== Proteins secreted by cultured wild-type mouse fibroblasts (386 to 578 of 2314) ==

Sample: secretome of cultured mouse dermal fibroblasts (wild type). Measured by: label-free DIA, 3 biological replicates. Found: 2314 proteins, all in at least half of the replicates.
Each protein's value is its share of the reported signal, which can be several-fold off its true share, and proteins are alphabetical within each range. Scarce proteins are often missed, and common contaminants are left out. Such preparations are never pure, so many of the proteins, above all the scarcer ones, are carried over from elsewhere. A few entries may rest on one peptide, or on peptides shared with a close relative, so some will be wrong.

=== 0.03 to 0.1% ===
gene	protein_name	usual_location
Aars1	Alanine--tRNA ligase, cytoplasmic	cytoplasm and nucleus
Acot2	Acyl-coenzyme A thioesterase 2, mitochondrial	mitochondrion
Ada	Adenosine deaminase	cell membrane and cell junction
Adgrv1/Ppl	Adhesion G-protein coupled receptor V1	cell membrane and cell projection
Aimp1	Aminoacyl tRNA synthase complex-interacting multifunctional protein 1	nucleus and cytoplasm
Akr1b1	Aldo-keto reductase family 1 member B1	cytoplasm
Arcn1	Coatomer subunit delta	cytoplasm and Golgi
Arf3/Arf2/Arf5/…	ADP-ribosylation factor 3	Golgi and cytoplasm
Atp6ap1	V-type proton ATPase subunit S1	endoplasmic reticulum and cytoplasmic vesicle
Bcat1	Branched-chain-amino-acid aminotransferase, cytosolic	cytoplasm
Ccl7	C-C motif chemokine 7	secreted
Ccn3	CCN family member 3	secreted and cytoplasm
Cct7	T-complex protein 1 subunit eta	cytoplasm
Cct8	T-complex protein 1 subunit theta	cytoplasm and cytoskeleton
Cfl2	Cofilin-2	nucleus and cytoplasm
Cndp2	Cytosolic non-specific dipeptidase	cytoplasm
Cnn2	Calponin-2	
Cnn3	Calponin-3	
Cnpy2	Protein canopy homolog 2	endoplasmic reticulum
Copb2	Coatomer subunit beta'	cytoplasm and cytosol
Crabp1	Cellular retinoic acid-binding protein 1	cytoplasm
Crk	Adapter molecule crk	cytoplasm and cell membrane
Ctsa	Lysosomal protective protein	lysosome
Dbn1	Drebrin	cytoplasm and cell projection
Fhl1	Four and a half LIM domains protein 1	cytoplasm and nucleus
Fkbp9	Peptidyl-prolyl cis-trans isomerase FKBP9	endoplasmic reticulum
Fth1	Ferritin heavy chain	cytoplasm and cytoplasmic vesicle
Galnt2	Polypeptide N-acetylgalactosaminyltransferase 2	Golgi and secreted
Gdi1	Rab GDP dissociation inhibitor alpha	cytoplasm and Golgi
Gnb1/Gnb2	Guanine nucleotide-binding protein G(I)/G(S)/G(T) subunit beta-1	
Gstm1	Glutathione S-transferase Mu 1	cytoplasm
Hdhd2	Haloacid dehalogenase-like hydrolase domain-containing protein 2	
Hnrnpab	Heterogeneous nuclear ribonucleoprotein A/B	nucleus and cytoplasm
Htra1	Serine protease HTRA1	cell membrane and secreted
Igfbp2	Insulin-like growth factor-binding protein 2	secreted
Inhba	Inhibin beta A chain	secreted
Ipo5	Importin-5	cytoplasm and nucleus
Iqgap1	Ras GTPase-activating-like protein IQGAP1	cell membrane and nucleus
Ldhb	L-lactate dehydrogenase B chain	cytoplasm and mitochondrion
Lima1	LIM domain and actin-binding protein 1	cytoplasm and cell junction
Lta4h	Leukotriene A-4 hydrolase	cytoplasm
Map1lc3b/Map1lc3a	Microtubule-associated protein 1 light chain 3 beta	cytoplasmic vesicle and autophagosome membrane
Mapre1	Microtubule-associated protein RP/EB family member 1	cytoplasm and cytoskeleton
Mfap2	Microfibrillar-associated protein 2	secreted and extracellular space
Nbl1	Neuroblastoma suppressor of tumorigenicity 1	secreted
Ncam1	Neural cell adhesion molecule 1	cell membrane
Npepps	Puromycin-sensitive aminopeptidase	cytoplasm and cytosol
Otub1	Ubiquitin thioesterase OTUB1	cytoplasm
Palld	Palladin	cytoplasm and cytoskeleton
Pdia4	Protein disulfide-isomerase A4	endoplasmic reticulum and melanosome
Pdlim5	PDZ and LIM domain protein 5	postsynaptic density and presynapse
Phgdh	D-3-phosphoglycerate dehydrogenase	
Plbd2	Putative phospholipase B-like 2	lysosome
Plod1	Procollagen-lysine,2-oxoglutarate 5-dioxygenase 1	rough endoplasmic reticulum membrane
Prdx3	Thioredoxin-dependent peroxide reductase, mitochondrial	mitochondrion and cytoplasm
Prmt1	Protein arginine N-methyltransferase 1	nucleus and nucleoplasm
Psmb4	Proteasome subunit beta type-4	cytoplasm and nucleus
Ptges3	Prostaglandin E synthase 3	cytoplasm
Rnpep	Aminopeptidase B	secreted
Rps3	Small ribosomal subunit protein uS3	cytoplasm and nucleus
Septin2	Septin-2	cytoplasm and cytoskeleton
Serpinb9b	R86	
Slk	STE20-like serine/threonine-protein kinase	cytoplasm
Spp1	Osteopontin	secreted
Srpx2	Sushi repeat-containing protein SRPX2	secreted and cytoplasm
Stip1	Stress-induced-phosphoprotein 1	cytoplasm and nucleus
Tubb6/Tubb3	Tubulin beta-6 chain	cytoplasm and cytoskeleton
Twf1	Twinfilin-1	cytoplasm and cytoskeleton
Ube2i	SUMO-conjugating enzyme UBC9	nucleus and cytoplasm
Ube2l3	Ubiquitin-conjugating enzyme E2 L3	nucleus and cytoplasm
Usp14	Ubiquitin carboxyl-terminal hydrolase 14	cytoplasm and cell membrane
Vapa	Vesicle-associated membrane protein-associated protein A	endoplasmic reticulum and cell membrane
Vps35	Vacuolar protein sorting-associated protein 35	cytoplasm and membrane

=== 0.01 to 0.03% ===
gene_name	protein_name	usual_location
Abracl	Costars family protein ABRACL	
Acat2	Acetyl-CoA acetyltransferase, cytosolic	cytoplasm and cytosol
Aco2	Aconitate hydratase, mitochondrial	mitochondrion
Actr1a	Alpha-centractin	cytoplasm and cytoskeleton
Adam9	Disintegrin and metalloproteinase domain-containing protein 9	cell membrane
Adh7	All-trans-retinol dehydrogenase [NAD(+)] ADH7	cytoplasm
Akr1b8	Aldose reductase-related protein 2	cytoplasm
Ap2b1/Ap1b1	AP-2 complex subunit beta	cell membrane and membrane
Apex1	DNA repair nuclease/redox regulator APEX1	nucleus and nucleolus
Arhgap1	Rho GTPase-activating protein 1	cytoplasm
Ass1	Argininosuccinate synthase	cytoplasm and cytosol
Atp6v1a	V-type proton ATPase catalytic subunit A	cytoplasm and cytosol
B4galt1	Beta-1,4-galactosyltransferase 1	Golgi and cell membrane
Bag3	BAG family molecular chaperone regulator 3	nucleus and cytoplasm
Cand1	Cullin-associated NEDD8-dissociated protein 1	cytoplasm and nucleus
Capns1/Capns2	Calpain small subunit 1	cytoplasm and cell membrane
Cast	Calpastatin	
Cct2	T-complex protein 1 subunit beta	cytoplasm
Cct5	T-complex protein 1 subunit epsilon	cytoplasm and cytoskeleton
Cct6a	T-complex protein 1 subunit zeta	cytoplasm
Cdh24	Cadherin-24	cell membrane
Cmpk1	UMP-CMP kinase	nucleus and cytoplasm
Cnbp	CCHC-type zinc finger nucleic acid binding protein	nucleus and cytoplasm
Cnn1	Calponin-1	
Col7a1	Collagen alpha-1(VII) chain	secreted and extracellular space
Copa	Coatomer subunit alpha	cytoplasm and Golgi
Copb1	Coatomer subunit beta	cytoplasm and Golgi
Cope	Coatomer subunit epsilon	cytoplasm and Golgi
Cox17	Cytochrome c oxidase copper chaperone	mitochondrion and cytoplasm
Cox6b1	Cytochrome c oxidase subunit 6B1	mitochondrion
Cs	Citrate synthase, mitochondrial	mitochondrion
Cspg4	Chondroitin sulfate proteoglycan 4	cell membrane and apical cell membrane
Ctnnd1	Catenin delta-1	cell junction and adherens junction
Dctn2	Dynactin subunit 2	cytoplasm and cytoskeleton
Ddah1	N(G),N(G)-dimethylarginine dimethylaminohydrolase 1	
Ddt	D-dopachrome decarboxylase	cytoplasm
Dld	Dihydrolipoyl dehydrogenase, mitochondrial	mitochondrion and nucleus
Dync1h1	Cytoplasmic dynein 1 heavy chain 1	cytoplasm and cytoskeleton
Dynll1/Dynll2	Dynein light chain 1, cytoplasmic	cytoplasm and cytoskeleton
Eif3j1/Eif3j2	Eukaryotic translation initiation factor 3 subunit J-A	cytoplasm
Eif4g1	Eukaryotic translation initiation factor 4 gamma 1	cytoplasm and nucleus
Eif4h	Eukaryotic translation initiation factor 4H	cytoplasm and perinuclear region
Emilin1	EMILIN-1	secreted and extracellular space
Eppk1	Epiplakin	cytoplasm and cytoskeleton
Fah	Fumarylacetoacetase	
Fasn	Fatty acid synthase	cytoplasm and melanosome
Fdps	Farnesyl pyrophosphate synthase	cytoplasm
Fkbp7	Peptidyl-prolyl cis-trans isomerase FKBP7	endoplasmic reticulum
Flrt2	Leucine-rich repeat transmembrane protein FLRT2	cell membrane and endoplasmic reticulum
Galk1	Galactokinase	
Galm	Galactose mutarotase	cytoplasm
Ggh	Gamma-glutamyl hydrolase	secreted and extracellular space
Glod4	Glyoxalase domain-containing protein 4	mitochondrion
Gmfg/Gmfb	Glia maturation factor gamma	
Gnpda1	Glucosamine-6-phosphate deaminase 1	cytoplasm
Gpx7	Glutathione peroxidase 7	secreted
Gsr	Glutathione reductase, mitochondrial	mitochondrion and cytoplasm
H2bc14/H2bc18/H2bc3/…	Histone H2B type 1-M	nucleus and chromosome
H4c1	Histone H4	nucleus and chromosome
Hint1	Adenosine 5'-monophosphoramidase HINT1	cytoplasm and nucleus
Hnrnpk	Heterogeneous nuclear ribonucleoprotein K	cytoplasm and nucleus
Hyou1	Hypoxia up-regulated protein 1	endoplasmic reticulum
Lama2	Laminin subunit alpha-2	secreted and extracellular space
Lrp1	Prolow-density lipoprotein receptor-related protein 1	cell membrane and membrane
Ltbp1	Latent-transforming growth factor beta-binding protein 1	secreted and extracellular space
Lum	Lumican	secreted and extracellular space
Mmp14	Matrix metalloproteinase-14	cell membrane and melanosome
Mtpn	Myotrophin	cytoplasm and nucleus
Nedd8	Ubiquitin-like protein NEDD8	nucleus
Nono	Non-POU domain-containing octamer-binding protein	nucleus and nucleolus
Oaf	Out at first protein homolog	
Ogn	Mimecan	secreted and extracellular space
Pakap	PALM2-AKAP2 fusion protein	apical cell membrane
Pcbp1	Poly(rC)-binding protein 1	nucleus and cytoplasm
Pcna	Proliferating cell nuclear antigen	nucleus
Pdcd6ip	Programmed cell death 6-interacting protein	cytoplasm and cytosol
Pepd	Xaa-Pro dipeptidase	
Pfn2	Profilin-2	cytoplasm and cytoskeleton
Pik3cd	Phosphatidylinositol 4,5-bisphosphate 3-kinase catalytic subunit delta isoform	cytoplasm
Ppp1ca/Ppp1cb/Ppp1cc	Serine/threonine-protein phosphatase PP1-alpha catalytic subunit	cytoplasm and nucleus
Ppp2ca/Ppp2cb	Serine/threonine-protein phosphatase 2A catalytic subunit alpha isoform	cytoplasm and nucleus
Ppp2r1a	Serine/threonine-protein phosphatase 2A 65 kDa regulatory subunit A alpha isoform	cytoplasm and nucleus
Psmb3	Proteasome subunit beta type-3	cytoplasm and nucleus
Psmc3	26S proteasome regulatory subunit 6A	cytoplasm and nucleus
Psmd13	26S proteasome non-ATPase regulatory subunit 13	
Psmd3	26S proteasome non-ATPase regulatory subunit 3	
Psmd8	26S proteasome non-ATPase regulatory subunit 8	
Psme1	Proteasome activator complex subunit 1	
Ptpa	Serine/threonine-protein phosphatase 2A activator	cytoplasm and nucleus
Pxdn	Peroxidasin homolog	secreted and extracellular space
Rbbp4	Histone-binding protein RBBP4	nucleus and chromosome
Rcn2	Reticulocalbin-2	endoplasmic reticulum
Rdx	Radixin	cell membrane and cytoplasm
Renbp	N-acylglucosamine 2-epimerase	
Rnf213	E3 ubiquitin-protein ligase RNF213	cytoplasm and cytosol
Rpl14	Large ribosomal subunit protein eL14	cytoplasm
Rpl5	Large ribosomal subunit protein uL18	cytoplasm and nucleus
Rplp0	Large ribosomal subunit protein uL10	nucleus and cytoplasm
Rplp2	Large ribosomal subunit protein P2	
Rps11	Small ribosomal subunit protein uS17	cytoplasm and nucleus
Rps16	Small ribosomal subunit protein uS9	cytoplasm and nucleus
Rps18	Small ribosomal subunit protein uS13	cytoplasm
Rps21	Small ribosomal subunit protein eS21	cytoplasm and cytosol
Rps9	Small ribosomal subunit protein uS4	cytoplasm and nucleus
Rrbp1	Ribosome-binding protein 1	endoplasmic reticulum
S100a13	Protein S100-A13	cytoplasm and secreted
Sars1	Serine--tRNA ligase, cytoplasmic	cytoplasm and nucleus
Scpep1	Retinoid-inducible serine carboxypeptidase	secreted
Sec13	Protein SEC13 homolog	cytoplasmic vesicle and copii-coated vesicle membrane
Sec31a	Protein transport protein Sec31A	cytoplasm and cytoplasmic vesicle
Serbp1	SERPINE1 mRNA-binding protein 1	cytoplasm and nucleus
Stx12	Syntaxin-12	endosome membrane and Golgi
Svep1	Sushi, von Willebrand factor type A, EGF and pentraxin domain-containing protein 1	secreted and nucleus
Tars3/Tars1	Threonine--tRNA ligase 2, cytoplasmic	cytoplasm and nucleus
Tsn	Translin	cytoplasm and nucleus
Ube2k	Ubiquitin-conjugating enzyme E2 K	cytoplasm
Usp5	Ubiquitin carboxyl-terminal hydrolase 5	cytoplasm and stress granule
Wars1	Tryptophan--tRNA ligase, cytoplasmic	cytoplasm
Xpnpep1	Xaa-Pro aminopeptidase 1	cytoplasm and cytosol
Ybx1	Y-box-binding protein 1	cytoplasm and nucleus